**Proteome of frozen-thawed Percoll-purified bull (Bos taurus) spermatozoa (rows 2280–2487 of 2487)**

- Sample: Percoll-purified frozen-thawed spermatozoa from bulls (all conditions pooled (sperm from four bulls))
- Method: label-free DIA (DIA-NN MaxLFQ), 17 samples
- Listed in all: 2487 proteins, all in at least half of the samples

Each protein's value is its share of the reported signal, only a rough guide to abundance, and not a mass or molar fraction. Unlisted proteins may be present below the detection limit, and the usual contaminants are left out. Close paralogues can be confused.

2280. DPYSL3 Dihydropyrimidinase like 3	4.4 ppm, detected in 13 of 17
2281. WFDC8 WAP four-disulfide core domain 8	4.3 ppm, detected in 14 of 17
2282. TEX36 Uncharacterized protein MGC133583	4.3 ppm, detected in 12 of 17
2283. TOMM20 Mitochondrial import receptor subunit TOM20 homolog	4.3 ppm, detected in 13 of 17
2284. EIF3I Eukaryotic translation initiation factor 3 subunit I	4.3 ppm, detected in 15 of 17
2285. PPIP5K2 Inositol hexakisphosphate and diphosphoinositol-pentakisphosphate kinase	4.3 ppm, detected in 11 of 17
2286. A0A3Q1M7V3	4.3 ppm, detected in 13 of 17
2287. APTX Aprataxin	4.2 ppm, detected in 14 of 17
2288. PLA2G7 Platelet-activating factor acetylhydrolase	4.2 ppm, detected in 11 of 17
2289. NARS Asparagine--tRNA ligase, cytoplasmic	4.2 ppm, detected in 9 of 17
2290. IP6K1 Kinase	4.2 ppm, detected in 15 of 17
2291. HPRT1 Hypoxanthine-guanine phosphoribosyltransferase	4.2 ppm, detected in 11 of 17
2292. CCDC18 Coiled-coil domain containing 18	4.1 ppm
2293. UFL1 E3 UFM1-protein ligase 1	4.1 ppm, detected in 13 of 17
2294. UQCC1 Ubiquinol-cytochrome c reductase complex assembly factor 1	4.1 ppm, detected in 13 of 17
2295. HEATR4 HEAT repeat containing 4	4.1 ppm, detected in 15 of 17
2296. GORASP2 Golgi reassembly stacking protein 2	4.1 ppm
2297. MRPL27 Large ribosomal subunit protein bL27m	4.1 ppm, detected in 12 of 17
2298. SCRN1 Secernin-1	4.1 ppm, detected in 16 of 17
2299. CTH Cystathionine gamma-lyase	4.1 ppm, detected in 13 of 17
2300. SELENOF Selenoprotein F	4 ppm, detected in 11 of 17
2301. SDF4 45 kDa calcium-binding protein	4 ppm, detected in 14 of 17
2302. BASP1 Brain acid soluble protein 1	4 ppm
2303. GART Trifunctional purine biosynthetic protein adenosine-3	4 ppm, detected in 13 of 17
2304. CCDC196 Putative coiled-coil domain-containing protein 196	4 ppm, detected in 14 of 17
2305. GLMN Glomulin, FKBP associated protein	4 ppm, detected in 12 of 17
2306. PFDN2 Prefoldin subunit 2	4 ppm, detected in 15 of 17
2307. TPK1 Thiamine pyrophosphokinase 1	4 ppm, detected in 13 of 17
2308. RPS4 Small ribosomal subunit protein eS4	3.9 ppm, detected in 15 of 17
2309. ZMPSTE24 CAAX prenyl protease	3.9 ppm, detected in 11 of 17
2310. GSDMA Gasdermin A	3.9 ppm, detected in 9 of 17
2311. ECHDC1 Ethylmalonyl-CoA decarboxylase	3.9 ppm, detected in 9 of 17
2312. NFXL1 Nuclear transcription factor, X-box binding like 1	3.9 ppm, detected in 14 of 17
2313. ACTN1 Alpha-actinin-1	3.9 ppm, detected in 15 of 17
2314. TTLL12 Tubulin tyrosine ligase like 12	3.9 ppm, detected in 9 of 17
2315. F1MEF7	3.8 ppm, detected in 15 of 17
2316. LOC788328 MAGE domain-containing protein	3.8 ppm, detected in 12 of 17
2317. SRRM5 Serine/arginine repetitive matrix 5	3.8 ppm, detected in 13 of 17
2318. DHX30 ATP-dependent RNA helicase DHX30	3.8 ppm, detected in 14 of 17
2319. COL11A2 Collagen alpha-2(XI) chain	3.8 ppm, detected in 14 of 17
2320. METAP2 Methionine aminopeptidase 2	3.8 ppm, detected in 15 of 17
2321. SEC14L1 SEC14-like protein 1	3.7 ppm, detected in 15 of 17
2322. PSMF1 Proteasome inhibitor PI31 subunit	3.7 ppm, detected in 11 of 17
2323. FECH Ferrochelatase, mitochondrial	3.7 ppm, detected in 11 of 17
2324. RELCH RAB11-binding protein RELCH	3.7 ppm, detected in 16 of 17
2325. A0A3Q1NBT6	3.7 ppm, detected in 10 of 17
2326. BBS5 Bardet-Biedl syndrome 5 protein homolog	3.7 ppm, detected in 11 of 17
2327. IFI30 Gamma-interferon-inducible lysosomal thiol reductase	3.6 ppm, detected in 16 of 17
2328. RARRES1 Retinoic acid receptor responder (Tazarotene induced) 1	3.6 ppm, detected in 12 of 17
2329. RALGPS1 Ras-specific guanine nucleotide-releasing factor RalGPS1	3.6 ppm, detected in 13 of 17
2330. USE1 Vesicle transport protein USE1	3.6 ppm, detected in 15 of 17
2331. PPP5C Serine/threonine-protein phosphatase	3.6 ppm, detected in 15 of 17
2332. NAP1L1 Nucleosome assembly protein 1-like 1	3.6 ppm, detected in 11 of 17
2333. CTNNA1 Catenin alpha-1	3.6 ppm, detected in 10 of 17
2334. PLAA Phospholipase A-2-activating protein	3.5 ppm, detected in 15 of 17
2335. MAPRE2 Microtubule-associated protein RP/EB family member 2	3.5 ppm, detected in 10 of 17
2336. ANO10 Anoctamin	3.5 ppm, detected in 11 of 17
2337. FAM98A Family with sequence similarity 98 member A	3.5 ppm, detected in 13 of 17
2338. CA6 Carbonic anhydrase 6	3.5 ppm, detected in 11 of 17
2339. A0A3Q1LKM8	3.5 ppm, detected in 11 of 17
2340. CHID1 Chitinase domain-containing protein 1	3.4 ppm, detected in 11 of 17
2341. PCNX4	3.4 ppm, detected in 12 of 17
2342. SEC31A Protein transport protein Sec31A	3.4 ppm, detected in 11 of 17
2343. GLT6D1 Glycosyltransferase 6 domain-containing protein 1	3.4 ppm, detected in 9 of 17
2344. SMG7 Nonsense-mediated mRNA decay factor	3.4 ppm, detected in 14 of 17
2345. BRD3 Bromodomain-containing protein 2	3.4 ppm, detected in 12 of 17
2346. RPS3 Small ribosomal subunit protein uS3	3.4 ppm, detected in 12 of 17
2347. SCAMP3 Secretory carrier-associated membrane protein 3	3.4 ppm, detected in 10 of 17
2348. HIKESHI Protein Hikeshi	3.4 ppm, detected in 14 of 17
2349. ZFP91 E3 ubiquitin-protein ligase ZFP91	3.4 ppm, detected in 11 of 17
2350. USP14 Ubiquitin carboxyl-terminal hydrolase 14	3.3 ppm, detected in 13 of 17
2351. PRKACB cAMP-dependent protein kinase catalytic subunit beta	3.3 ppm, detected in 9 of 17
2352. AGFG1 Arf-GAP domain and FG repeat-containing protein 1	3.3 ppm, detected in 13 of 17
2353. PDCD6IP Programmed cell death 6-interacting protein	3.3 ppm, detected in 14 of 17
2354. TXNDC9 Thioredoxin domain-containing protein 9	3.2 ppm, detected in 15 of 17
2355. KPNB1 Importin subunit beta-1	3.2 ppm, detected in 10 of 17
2356. SPART Spartin	3.2 ppm, detected in 15 of 17
2357. RPL34 Large ribosomal subunit protein eL34	3.2 ppm, detected in 10 of 17
2358. CCDC74B Coiled coil protein 74 C-terminal domain-containing protein	3.2 ppm, detected in 13 of 17
2359. A0A3Q1M444	3.1 ppm, detected in 9 of 17
2360. GALE UDP-glucose 4-epimerase	3.1 ppm, detected in 12 of 17
2361. UBL4B Ubiquitin-like protein 4B	3.1 ppm, detected in 9 of 17
2362. PCBP2 Poly(rC) binding protein 2	3.1 ppm, detected in 10 of 17
2363. POLB DNA polymerase beta	3.1 ppm, detected in 9 of 17
2364. KIF2A Kinesin-like protein KIF2A	3.1 ppm, detected in 13 of 17
2365. A0A3Q1MNI8	3.1 ppm, detected in 10 of 17
2366. PRODH Proline dehydrogenase 1, mitochondrial	3 ppm, detected in 16 of 17
2367. IDI1 Isopentenyl-diphosphate Delta-isomerase 1	3 ppm, detected in 10 of 17
2368. GGA3 Golgi associated, gamma adaptin ear containing, ARF binding protein 3	3 ppm, detected in 12 of 17
2369. CLN3 Battenin	3 ppm, detected in 9 of 17
2370. NUCB1 Nucleobindin-1	3 ppm, detected in 13 of 17
2371. ACAD8 Isobutyryl-CoA dehydrogenase, mitochondrial	3 ppm, detected in 9 of 17
2372. WFDC15B WAP four-disulfide core domain protein 15B	3 ppm, detected in 10 of 17
2373. ENOSF1 Mitochondrial enolase superfamily member 1	2.9 ppm, detected in 13 of 17
2374. B4GALT1 Beta-1,4-galactosyltransferase 1	2.9 ppm, detected in 14 of 17
2375. NUP43 NUP43 protein	2.9 ppm, detected in 13 of 17
2376. CEP72	2.8 ppm, detected in 10 of 17
2377. GOPC Golgi-associated PDZ and coiled-coil motif-containing protein	2.8 ppm, detected in 9 of 17
2378. NPC2 NPC intracellular cholesterol transporter 2	2.8 ppm, detected in 9 of 17
2379. MGC152337 MGC152337 protein	2.8 ppm, detected in 11 of 17
2380. GET3 ATPase GET3	2.8 ppm, detected in 9 of 17
2381. LOC132344312 Large ribosomal subunit protein eL21	2.8 ppm, detected in 13 of 17
2382. WDR88 WD repeat domain 88	2.8 ppm, detected in 13 of 17
2383. PICK1 PRKCA-binding protein	2.8 ppm, detected in 10 of 17
2384. POT1 Protection of telomeres protein 1	2.8 ppm, detected in 11 of 17
2385. DDX1 ATP-dependent RNA helicase DDX1	2.8 ppm, detected in 11 of 17
2386. ACTR3 Actin-related protein 3	2.7 ppm, detected in 10 of 17
2387. DNAJC10 DnaJ homolog subfamily C member 10	2.7 ppm, detected in 12 of 17
2388. SGSM2 Small G protein signaling modulator 2	2.7 ppm, detected in 11 of 17
2389. LRRC40 Leucine-rich repeat-containing protein 40	2.7 ppm, detected in 12 of 17
2390. BLVRB Flavin reductase (NADPH)	2.7 ppm, detected in 14 of 17
2391. YRDC Threonylcarbamoyl-AMP synthase	2.7 ppm, detected in 9 of 17
2392. RPS20 Small ribosomal subunit protein uS10	2.6 ppm, detected in 14 of 17
2393. CDK16 cyclin-dependent kinase	2.6 ppm, detected in 10 of 17
2394. GSTK1 Glutathione S-transferase kappa	2.6 ppm, detected in 9 of 17
2395. MTRF1L Peptide chain release factor 1-like, mitochondrial	2.6 ppm, detected in 15 of 17
2396. TMEM14C Transmembrane protein 14C	2.6 ppm, detected in 10 of 17
2397. UCP2 Dicarboxylate carrier UCP2	2.6 ppm, detected in 11 of 17
2398. NUDT15 Nucleotide triphosphate diphosphatase NUDT15	2.5 ppm, detected in 14 of 17
2399. SPPL2B Signal peptide peptidase-like 2B	2.5 ppm, detected in 9 of 17
2400. ECPAS Proteasome adapter and scaffold protein ECM29	2.5 ppm, detected in 13 of 17
2401. SEC14L3 SEC14 like lipid binding 3	2.5 ppm, detected in 15 of 17
2402. KCMF1 E3 ubiquitin-protein ligase KCMF1	2.4 ppm, detected in 14 of 17
2403. ISCA1 Iron-sulfur cluster assembly 1 homolog, mitochondrial	2.4 ppm, detected in 11 of 17
2404. EXOC3 Exocyst complex component 3	2.4 ppm, detected in 10 of 17
2405. BSPRY B-box and SPRY domain containing	2.3 ppm, detected in 13 of 17
2406. GSTCD Glutathione S-transferase C-terminal domain-containing protein	2.3 ppm, detected in 9 of 17
2407. OXNAD1 Oxidoreductase NAD-binding domain-containing protein 1	2.3 ppm, detected in 10 of 17
2408. SLC25A44 Solute carrier family 25 member 44	2.3 ppm, detected in 12 of 17
2409. SPTBN1	2.3 ppm, detected in 10 of 17
2410. TERF2 Telomeric repeat-binding factor 2	2.3 ppm, detected in 13 of 17
2411. RHOT1 Mitochondrial Rho GTPase 1	2.2 ppm, detected in 15 of 17
2412. ATP6V1F V-type proton ATPase subunit F	2.2 ppm, detected in 9 of 17
2413. PAFAH1B3 Platelet-activating factor acetylhydrolase IB subunit alpha1	2.2 ppm, detected in 11 of 17
2414. COPS7A COP9 signalosome subunit 7A	2.2 ppm, detected in 9 of 17
2415. E1BL25	2.2 ppm, detected in 13 of 17
2416. PDXK Pyridoxal kinase	2.1 ppm, detected in 10 of 17
2417. CHGB Secretogranin-1	2.1 ppm, detected in 10 of 17
2418. GLRX3 Glutaredoxin-3	2.1 ppm, detected in 9 of 17
2419. PP2D1 Protein phosphatase 2C like domain containing 1	2.1 ppm, detected in 10 of 17
2420. NTF3 Neurotrophin-3	2.1 ppm, detected in 9 of 17
2421. NACA Nascent polypeptide-associated complex subunit alpha	2 ppm, detected in 9 of 17
2422. PSPH Phosphoserine phosphatase	2 ppm, detected in 10 of 17
2423. EPCAM Epithelial cell adhesion molecule	2 ppm, detected in 13 of 17
2424. COPS7B COP9 signalosome complex subunit 7b	2 ppm, detected in 11 of 17
2425. WDFY1 WD repeat and FYVE domain-containing protein 1	2 ppm, detected in 10 of 17
2426. ATOX1 Copper transport protein ATOX1	2 ppm, detected in 12 of 17
2427. GLT8D1 Glycosyltransferase 8 domain-containing protein 1	2 ppm, detected in 9 of 17
2428. PHGDH D-3-phosphoglycerate dehydrogenase	1.9 ppm, detected in 11 of 17
2429. SCFD2 Sec1 family domain containing 2	1.9 ppm, detected in 9 of 17
2430. INPP1 Inositol polyphosphate 1-phosphatase	1.9 ppm, detected in 10 of 17
2431. RANBP9 RAN binding protein 9	1.9 ppm, detected in 9 of 17
2432. G6PD Glucose-6-phosphate 1-dehydrogenase	1.9 ppm, detected in 9 of 17
2433. APOL MICOS complex subunit MIC27	1.9 ppm, detected in 10 of 17
2434. S100A12 Protein S100-A12	1.9 ppm, detected in 9 of 17
2435. ERMP1 Endoplasmic reticulum metallopeptidase 1	1.9 ppm, detected in 11 of 17
2436. LOC101905222	1.9 ppm, detected in 10 of 17
2437. RPL28 Large ribosomal subunit protein eL28	1.9 ppm, detected in 9 of 17
2438. TSG101 TSG101 protein	1.8 ppm, detected in 9 of 17
2439. CNOT11 CCR4-NOT transcription complex subunit 11	1.8 ppm, detected in 14 of 17
2440. TNFRSF21 Tumor necrosis factor receptor superfamily member 21	1.8 ppm, detected in 11 of 17
2441. EXOC2 Exocyst complex component 2	1.8 ppm, detected in 9 of 17
2442. CCDC138 Coiled-coil domain containing 138	1.8 ppm, detected in 13 of 17
2443. NUP50 Nuclear pore complex protein Nup50	1.7 ppm, detected in 13 of 17
2444. CPE Carboxypeptidase E	1.7 ppm, detected in 9 of 17
2445. SLC17A5 Sialin	1.7 ppm, detected in 12 of 17
2446. A0A3Q1MAK7	1.7 ppm, detected in 13 of 17
2447. PTPRF Receptor-type tyrosine-protein phosphatase F	1.7 ppm, detected in 11 of 17
2448. RARRES2 Retinoic acid receptor responder protein 2	1.7 ppm, detected in 12 of 17
2449. SLC27A4 Arachidonate--CoA ligase	1.7 ppm, detected in 10 of 17
2450. RPS10 Small ribosomal subunit protein eS10	1.7 ppm, detected in 13 of 17
2451. ANO1	1.7 ppm, detected in 9 of 17
2452. TDRKH Tudor and KH domain-containing protein	1.7 ppm, detected in 11 of 17
2453. CLIC1 Chloride intracellular channel protein 1	1.6 ppm, detected in 10 of 17
2454. CNOT1 CCR4-NOT transcription complex subunit 1	1.6 ppm, detected in 10 of 17
2455. GNAI2 Guanine nucleotide-binding protein G(i) subunit alpha-2	1.6 ppm, detected in 9 of 17
2456. LRRC52 Leucine rich repeat containing 52	1.6 ppm, detected in 9 of 17
2457. ABCB7 Iron-sulfur clusters transporter ABCB7, mitochondrial	1.6 ppm, detected in 10 of 17
2458. C8H9orf43	1.6 ppm, detected in 10 of 17
2459. PEF1 Peflin	1.5 ppm, detected in 15 of 17
2460. OCIAD2 OCIA domain-containing protein 2	1.5 ppm, detected in 12 of 17
2461. COPS5 COP9 signalosome complex subunit 5	1.5 ppm, detected in 13 of 17
2462. SEPTIN9	1.5 ppm, detected in 10 of 17
2463. SMPD2 Sphingomyelin phosphodiesterase 2	1.5 ppm, detected in 9 of 17
2464. CUL5 Cullin-5	1.4 ppm, detected in 9 of 17
2465. LOC782699	1.3 ppm, detected in 12 of 17
2466. NDOR1 NADPH-dependent diflavin oxidoreductase 1	1.3 ppm, detected in 11 of 17
2467. RPL9 Large ribosomal subunit protein uL6	1.3 ppm, detected in 9 of 17
2468. LRRIQ3	1.2 ppm, detected in 10 of 17
2469. DDRGK1 DDRGK domain-containing protein 1	1.2 ppm, detected in 9 of 17
2470. DDX39B Spliceosome RNA helicase DDX39B	1.2 ppm, detected in 9 of 17
2471. MYO1C Unconventional myosin-Ic	1.2 ppm, detected in 9 of 17
2472. PLSCR1 Phospholipid scramblase	1.2 ppm, detected in 10 of 17
2473. CAB39 Calcium-binding protein 39	1.2 ppm, detected in 9 of 17
2474. PTN Pleiotrophin	1.1 ppm, detected in 12 of 17
2475. TEX14 Inactive serine/threonine-protein kinase TEX14	1 ppm, detected in 9 of 17
2476. EIF5 Eukaryotic translation initiation factor 5	0.99 ppm, detected in 9 of 17
2477. NAA25 N-alpha-acetyltransferase 25, NatB auxiliary subunit	0.98 ppm, detected in 11 of 17
2478. CUL2 Cullin-2	0.97 ppm, detected in 9 of 17
2479. PARD6A Par-6 family cell polarity regulator alpha	0.92 ppm, detected in 9 of 17
2480. RAP2B Ras-related protein Rap-2	0.9 ppm, detected in 9 of 17
2481. TES Testin	0.75 ppm, detected in 9 of 17
2482. HAX1 HCLS1-associated protein X-1	0.74 ppm, detected in 9 of 17
2483. FKBP4 Peptidyl-prolyl cis-trans isomerase FKBP4	0.68 ppm, detected in 9 of 17
2484. TRNT1 CCA tRNA nucleotidyltransferase 1, mitochondrial	0.68 ppm, detected in 9 of 17
2485. SLC12A2 Solute carrier family 12 member 2	0.67 ppm, detected in 10 of 17
2486. H1-2 Histone H1.2	0.63 ppm, detected in 9 of 17
2487. TRAPPC11 Trafficking protein particle complex subunit 11	0.56 ppm, detected in 9 of 17